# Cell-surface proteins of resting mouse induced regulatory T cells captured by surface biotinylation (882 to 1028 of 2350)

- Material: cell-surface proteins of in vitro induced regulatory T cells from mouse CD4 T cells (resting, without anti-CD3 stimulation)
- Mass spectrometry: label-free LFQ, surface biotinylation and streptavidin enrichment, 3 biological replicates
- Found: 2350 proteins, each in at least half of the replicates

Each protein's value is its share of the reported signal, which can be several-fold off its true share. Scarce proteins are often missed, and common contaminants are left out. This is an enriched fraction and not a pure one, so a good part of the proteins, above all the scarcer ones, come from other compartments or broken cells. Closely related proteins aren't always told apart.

- Mrpl15, Large ribosomal subunit protein uL15m [Q9CPR5] | 140 ppm, annotated in: mitochondrion
- Spcs3, Signal peptidase complex subunit 3 [Q6ZWQ7] | 140 ppm, annotated in: endoplasmic reticulum
- Afg2a, ATPase family gene 2 protein homolog A [Q3UMC0] | 140 ppm, annotated in: cytoplasm and mitochondrion
- Gclm, Glutamate--cysteine ligase regulatory subunit [O09172] | 140 ppm, found in 2 of 3
- Rcc1, Regulator of chromosome condensation [Q8VE37] | 140 ppm, annotated in: nucleus and chromosome
- Mapk1, Mitogen-activated protein kinase 1 [P63085] | 140 ppm, annotated in: cytoplasm and cytoskeleton
- Nars1, Asparagine--tRNA ligase, cytoplasmic [Q8BP47] | 140 ppm, annotated in: cytoplasm
- Tmx1, Thioredoxin-related transmembrane protein 1 [Q8VBT0] | 140 ppm, annotated in: endoplasmic reticulum and mitochondrion
- Sec22b, Vesicle-trafficking protein SEC22b [O08547] | 140 ppm, annotated in: endoplasmic reticulum and Golgi
- Gnl2, Nucleolar GTP-binding protein 2 [Q99LH1] | 140 ppm, annotated in: nucleus and nucleolus
- Art2b, T-cell ecto-ADP-ribosyltransferase 2 [O35975] | 140 ppm, annotated in: cell membrane
- Gcat, 2-amino-3-ketobutyrate coenzyme A ligase, mitochondrial [O88986] | 140 ppm, annotated in: mitochondrion and nucleus
- Ndufs4, NADH dehydrogenase [ubiquinone] iron-sulfur protein 4, mitochondrial [Q9CXZ1] | 140 ppm, annotated in: mitochondrion
- Flnb, Filamin-B [Q80X90] | 140 ppm, annotated in: cytoplasm and cell cortex
- Prep, Prolyl endopeptidase [Q9QUR6] | 140 ppm, annotated in: cytoplasm
- Arhgef2, Rho guanine nucleotide exchange factor 2 [Q60875] | 140 ppm, annotated in: cytoplasm and cytoskeleton
- Uggt1, UDP-glucose:glycoprotein glucosyltransferase 1 [Q6P5E4] | 140 ppm, annotated in: endoplasmic reticulum
- Prkch, Protein kinase C eta type [P23298] | 140 ppm, annotated in: cytoplasm
- Psmb4, Proteasome subunit beta type-4 [P99026] | 140 ppm, annotated in: cytoplasm and nucleus
- Rps13, Small ribosomal subunit protein uS15 [P62301] | 140 ppm, annotated in: cytoplasm and nucleus
- Polr2c, DNA-directed RNA polymerase II subunit RPB3 [P97760] | 140 ppm, annotated in: nucleus
- Pafah1b1, Platelet-activating factor acetylhydrolase IB subunit beta [P63005] | 140 ppm, annotated in: cytoplasm and cytoskeleton
- Ctps2, CTP synthase 2 [P70303] | 140 ppm
- Psmc5, 26S proteasome regulatory subunit 8 [P62196] | 140 ppm, annotated in: cytoplasm and nucleus
- Nasp, Nuclear autoantigenic sperm protein [Q99MD9] | 140 ppm, annotated in: cytoplasm and nucleus
- Nhp2, H/ACA ribonucleoprotein complex subunit 2 [Q9CRB2] | 140 ppm, annotated in: nucleus and nucleolus
- Tomm40, Mitochondrial import receptor subunit TOM40 homolog [Q9QYA2] | 140 ppm, annotated in: mitochondrion
- Cycs, Cytochrome c, somatic [P62897] | 140 ppm, annotated in: mitochondrion
- Stk38, Serine/threonine-protein kinase 38 [Q91VJ4] | 140 ppm, annotated in: nucleus and cytoplasm
- Dock8, Dedicator of cytokinesis protein 8 [Q8C147] | 140 ppm, annotated in: cytoplasm and cell membrane
- Zc3hav1, Zinc finger CCCH-type antiviral protein 1 [Q3UPF5] | 140 ppm, annotated in: cytoplasm and nucleus
- Prmt5, Protein arginine N-methyltransferase 5 [Q8CIG8] | 140 ppm, annotated in: cytoplasm and nucleus
- Ppp1cb, Serine/threonine-protein phosphatase PP1-beta catalytic subunit [P62141] | 140 ppm, annotated in: cytoplasm and nucleus
- Wdr77, Methylosome protein WDR77 [Q99J09] | 140 ppm, annotated in: nucleus and cytoplasm
- Ms4a6b, Membrane-spanning 4-domains subfamily A member 6B [Q99N09] | 140 ppm, annotated in: membrane
- Ccar2, Cell cycle and apoptosis regulator protein 2 [Q8VDP4] | 140 ppm, annotated in: nucleus and cytoplasm
- Tmx3, Protein disulfide-isomerase TMX3 [Q8BXZ1] | 140 ppm, annotated in: endoplasmic reticulum
- Copg1, Coatomer subunit gamma-1 [Q9QZE5] | 140 ppm, annotated in: cytoplasm and cytosol
- Etfb, Electron transfer flavoprotein subunit beta [Q9DCW4] | 140 ppm, annotated in: mitochondrion
- Sqor, Sulfide:quinone oxidoreductase, mitochondrial [Q9R112] | 140 ppm, annotated in: mitochondrion
- Ikzf3, Zinc finger protein Aiolos [O08900] | 140 ppm, annotated in: nucleus and cytoplasm
- Gypc, Glycophorin-C [Q78HU7] | 140 ppm, annotated in: cell membrane
- Glg1, Golgi apparatus protein 1 [Q61543] | 140 ppm, annotated in: cell membrane and Golgi
- Sacm1l, Phosphatidylinositol-3-phosphatase SAC1 [Q9EP69] | 140 ppm, annotated in: endoplasmic reticulum and Golgi
- Fam162a, Protein FAM162A [Q9D6U8] | 140 ppm, annotated in: mitochondrion
- Prdx5, Peroxiredoxin-5, mitochondrial [P99029] | 130 ppm, annotated in: mitochondrion and cytoplasm
- Plcg1, 1-phosphatidylinositol 4,5-bisphosphate phosphodiesterase gamma-1 [Q62077] | 130 ppm, annotated in: cell projection and lamellipodium
- Psmd14, 26S proteasome non-ATPase regulatory subunit 14 [O35593] | 130 ppm
- Skp1, S-phase kinase-associated protein 1 [Q9WTX5] | 130 ppm
- Coro7, Coronin-7 [Q9D2V7] | 130 ppm, annotated in: Golgi and cytoplasmic vesicle
- Fkbp8, Peptidyl-prolyl cis-trans isomerase FKBP8 [O35465] | 130 ppm, annotated in: mitochondrion
- Apool, MICOS complex subunit Mic27 [Q78IK4] | 130 ppm, annotated in: mitochondrion
- St13, Hsc70-interacting protein [Q99L47] | 130 ppm, annotated in: cytoplasm
- Vapa, Vesicle-associated membrane protein-associated protein A [Q9WV55] | 130 ppm, annotated in: endoplasmic reticulum and cell membrane
- Nup160, Nuclear pore complex protein Nup160 [Q9Z0W3] | 130 ppm, annotated in: nucleus and nuclear pore complex
- Nsf, Vesicle-fusing ATPase [P46460] | 130 ppm, annotated in: cytoplasm
- Csrp1, Cysteine and glycine-rich protein 1 [P97315] | 130 ppm, annotated in: nucleus
- Sh3kbp1, SH3 domain-containing kinase-binding protein 1 [Q8R550] | 130 ppm, annotated in: cytoplasm and cytoskeleton
- Mars1, Methionine--tRNA ligase, cytoplasmic [Q68FL6] | 130 ppm, annotated in: cytoplasm and cytosol
- Farsb, Phenylalanine--tRNA ligase beta subunit [Q9WUA2] | 130 ppm, annotated in: cytoplasm
- Ahctf1, Protein ELYS [Q8CJF7] | 130 ppm, annotated in: chromosome and centromere
- Slc25a1, Tricarboxylate transport protein, mitochondrial [Q8JZU2] | 130 ppm, annotated in: mitochondrion
- Tes, Testin [P47226] | 130 ppm, annotated in: cytoplasm and cell junction
- Edc4, Enhancer of mRNA-decapping protein 4 [Q3UJB9] | 130 ppm, annotated in: cytoplasm and p-body
- Nol6, Nucleolar protein 6 [Q8R5K4] | 130 ppm, annotated in: nucleus and nucleolus
- Gnas, Guanine nucleotide-binding protein G(s) subunit alpha isoforms short [P63094] | 130 ppm, annotated in: cell membrane
- Kpna1, Importin subunit alpha-5 [Q60960] | 130 ppm, annotated in: cytoplasm and nucleus
- Lsm2, U6 snRNA-associated Sm-like protein LSm2 [O35900] | 130 ppm, annotated in: nucleus
- Dimt1, Dimethyladenosine transferase [Q9D0D4] | 130 ppm, annotated in: nucleus and nucleoplasm
- Eif2b4, Translation initiation factor eIF2B subunit delta [Q61749] | 130 ppm, annotated in: cytoplasm and cytosol
- Ikbkb, Inhibitor of nuclear factor kappa-B kinase subunit beta [O88351] | 130 ppm, annotated in: cytoplasm and nucleus
- Dgkz, Diacylglycerol kinase zeta [Q80UP3] | 130 ppm, annotated in: nucleus and cytoplasm
- Mboat7, Membrane-bound acylglycerophosphatidylinositol O-acyltransferase MBOAT7 [Q8CHK3] | 130 ppm, annotated in: endoplasmic reticulum
- Psmd4, 26S proteasome non-ATPase regulatory subunit 4 [O35226] | 130 ppm
- Cope, Coatomer subunit epsilon [O89079] | 130 ppm, annotated in: cytoplasm and Golgi
- Sod1, Superoxide dismutase [Cu-Zn] [P08228] | 130 ppm, annotated in: cytoplasm and nucleus
- Atp2b1, Plasma membrane calcium-transporting ATPase 1 [G5E829] | 130 ppm, annotated in: cell membrane and basolateral cell membrane
- Crip1, Cysteine-rich protein 1 [P63254] | 130 ppm
- Dgka, Diacylglycerol kinase alpha [O88673] | 130 ppm, annotated in: cytoplasm and cytosol
- Git2, ARF GTPase-activating protein GIT2 [Q9JLQ2] | 130 ppm
- Vps4b, Vacuolar protein sorting-associated protein 4B [P46467] | 130 ppm, annotated in: late endosome membrane
- Gphn, Gephyrin [Q8BUV3] | 130 ppm, annotated in: postsynaptic cell membrane and cell membrane
- Etf1, Eukaryotic peptide chain release factor subunit 1 [Q8BWY3] | 130 ppm, annotated in: cytoplasm
- Ndufs1, NADH-ubiquinone oxidoreductase 75 kDa subunit, mitochondrial [Q91VD9] | 130 ppm, annotated in: mitochondrion
- Pak2, Serine/threonine-protein kinase PAK 2 [Q8CIN4] | 130 ppm, annotated in: cytoplasm and nucleus
- Srsf5, Serine/arginine-rich splicing factor 5 [O35326] | 130 ppm, annotated in: nucleus
- Rpl30, Large ribosomal subunit protein eL30 [P62889] | 130 ppm, annotated in: cytoplasm
- Trbv19, T-cell receptor beta chain V region LB2 [P04212] | 130 ppm
- Manf, Mesencephalic astrocyte-derived neurotrophic factor [Q9CXI5] | 130 ppm, annotated in: secreted and endoplasmic reticulum
- Arl6ip5, PRA1 family protein 3 [Q8R5J9] | 130 ppm, annotated in: endoplasmic reticulum and cell membrane
- Suclg1, Succinate--CoA ligase [ADP/GDP-forming] subunit alpha, mitochondrial [Q9WUM5] | 130 ppm, annotated in: mitochondrion
- Alcam, CD166 antigen [Q61490] | 130 ppm, annotated in: cell membrane and cell projection
- Oxct1, Succinyl-CoA:3-ketoacid coenzyme A transferase 1, mitochondrial [Q9D0K2] | 130 ppm, annotated in: mitochondrion
- Mtarc2, Mitochondrial amidoxime reducing component 2 [Q922Q1] | 130 ppm, annotated in: mitochondrion and peroxisome
- Api5, Apoptosis inhibitor 5 [O35841] | 130 ppm, annotated in: nucleus and cytoplasm
- Ggt1, Glutathione hydrolase 1 proenzyme [Q60928] | 130 ppm, annotated in: cell membrane
- Ncapd2, Condensin complex subunit 1 [Q8K2Z4] | 130 ppm, annotated in: nucleus and cytoplasm
- Prpf19, Pre-mRNA-processing factor 19 [Q99KP6] | 130 ppm, annotated in: nucleus and nucleoplasm
- Magt1, Dolichyl-diphosphooligosaccharide--protein glycosyltransferase subunit MAGT1 [Q9CQY5] | 130 ppm, annotated in: cell membrane and endoplasmic reticulum
- Mthfd1, C-1-tetrahydrofolate synthase, cytoplasmic [Q922D8] | 130 ppm, annotated in: cytoplasm
- Psmd13, 26S proteasome non-ATPase regulatory subunit 13 [Q9WVJ2] | 120 ppm
- Sirt1, NAD-dependent protein deacetylase sirtuin-1 [Q923E4] | 120 ppm, annotated in: nucleus and pml body
- Eif3g, Eukaryotic translation initiation factor 3 subunit G [Q9Z1D1] | 120 ppm, annotated in: cytoplasm and nucleus
- Atp5pb, ATP synthase peripheral stalk subunit b, mitochondrial [Q9CQQ7] | 120 ppm, annotated in: mitochondrion
- Wars1, Tryptophan--tRNA ligase, cytoplasmic [P32921] | 120 ppm, annotated in: cytoplasm
- Nifk, MKI67 FHA domain-interacting nucleolar phosphoprotein [Q91VE6] | 120 ppm, annotated in: nucleus and nucleolus
- Suclg2, Succinate--CoA ligase [GDP-forming] subunit beta, mitochondrial [Q9Z2I8] | 120 ppm, annotated in: mitochondrion
- Ddx51, ATP-dependent RNA helicase DDX51 [Q6P9R1] | 120 ppm, annotated in: nucleus and nucleolus
- Pes1, Pescadillo homolog [Q9EQ61] | 120 ppm, annotated in: nucleus and nucleolus
- Hdac1, Histone deacetylase 1 [O09106] | 120 ppm, annotated in: nucleus
- Taldo1, Transaldolase [Q93092] | 120 ppm, annotated in: nucleus and cytoplasm
- Slc25a20, Mitochondrial carnitine/acylcarnitine carrier protein [Q9Z2Z6] | 120 ppm, annotated in: mitochondrion
- Psmb9, Proteasome subunit beta type-9 [P28076] | 120 ppm, annotated in: cytoplasm and nucleus
- Rab21, Ras-related protein Rab-21 [P35282] | 120 ppm, annotated in: endoplasmic reticulum and Golgi
- Tap2, Antigen peptide transporter 2 [P36371] | 120 ppm, annotated in: endoplasmic reticulum
- Pa2g4, Proliferation-associated protein 2G4 [P50580] | 120 ppm, annotated in: cytoplasm and nucleus
- Dnmt1, DNA (cytosine-5)-methyltransferase 1 [P13864] | 120 ppm, annotated in: nucleus and cytoplasm
- Add3, Gamma-adducin [Q9QYB5] | 120 ppm, annotated in: cytoplasm and cytoskeleton
- Gpr171, G-protein coupled receptor 171 [Q8BG55] | 120 ppm, annotated in: cell membrane
- Srsf11, Serine and arginine-rich splicing factor 11 [Q3UIX4] | 120 ppm
- Arpc5l, Actin-related protein 2/3 complex subunit 5-like protein [Q9D898] | 120 ppm, annotated in: cytoplasm and cytoskeleton
- Idh3b, Isocitrate dehydrogenase [Q91VA7] | 120 ppm
- H4c1, Histone H4 [P62806] | 120 ppm, annotated in: nucleus and chromosome
- Pop1, Processing of precursor 1, ribonuclease P/MRP family, (S. cerevisiae) [Q9D4G5] | 120 ppm
- Arrb2, Beta-arrestin-2 [Q91YI4] | 120 ppm, annotated in: cytoplasm and nucleus
- Dnm2, Dynamin-2 [P39054] | 120 ppm, annotated in: cytoplasm and cytoskeleton
- Coro1b, Coronin-1B [Q9WUM3] | 120 ppm, annotated in: cytoplasm and cytoskeleton
- Arpc4, Actin-related protein 2/3 complex subunit 4 [P59999] | 120 ppm, annotated in: cytoplasm and cytoskeleton
- Tnfrsf1b, Tumor necrosis factor receptor superfamily member 1B [P25119] | 120 ppm, annotated in: membrane
- Mri1, Methylthioribose-1-phosphate isomerase [Q9CQT1] | 120 ppm, annotated in: cytoplasm and nucleus
- Crkl, Crk-like protein [P47941] | 120 ppm
- Ywhag, 14-3-3 protein gamma [P61982] | 120 ppm, annotated in: cytoplasm and cytosol
- Ndufs2, NADH dehydrogenase [ubiquinone] iron-sulfur protein 2, mitochondrial [Q91WD5] | 120 ppm, annotated in: mitochondrion
- Pfkl, ATP-dependent 6-phosphofructokinase, liver type [P12382] | 120 ppm, annotated in: cytoplasm
- Glrx3, Glutaredoxin-3 [Q9CQM9] | 120 ppm, annotated in: cytoplasm and cytosol
- Gsr, Glutathione reductase, mitochondrial [P47791] | 120 ppm, annotated in: mitochondrion and cytoplasm
- Mrpl23, Large ribosomal subunit protein uL23m [O35972] | 120 ppm, annotated in: mitochondrion
- Hsd17b4, Peroxisomal multifunctional enzyme type 2 [P51660] | 120 ppm, annotated in: peroxisome
- Coro2a, Coronin-2A [Q8C0P5] | 120 ppm
- Naa15, N-alpha-acetyltransferase 15, NatA auxiliary subunit [Q80UM3] | 120 ppm, annotated in: cytoplasm and nucleus
- Exosc4, Exosome complex component RRP41 [Q921I9] | 120 ppm, annotated in: cytoplasm and nucleus
- Flii, Protein flightless-1 homolog [Q9JJ28] | 120 ppm, annotated in: nucleus and cytoplasm
- Niban1, Protein Niban 1 [Q3UW53] | 120 ppm, annotated in: cytoplasm and membrane
- Adsl, Adenylosuccinate lyase [P54822] | 120 ppm
- Aimp1, Aminoacyl tRNA synthase complex-interacting multifunctional protein 1 [P31230] | 120 ppm, annotated in: nucleus and cytoplasm
- Mthfd1l, Monofunctional C1-tetrahydrofolate synthase, mitochondrial [Q3V3R1] | 120 ppm, annotated in: mitochondrion
- Smarca2, SWI/SNF-related matrix-associated actin-dependent regulator of chromatin subfamily A member 2 [Q6DIC0] | 120 ppm, annotated in: nucleus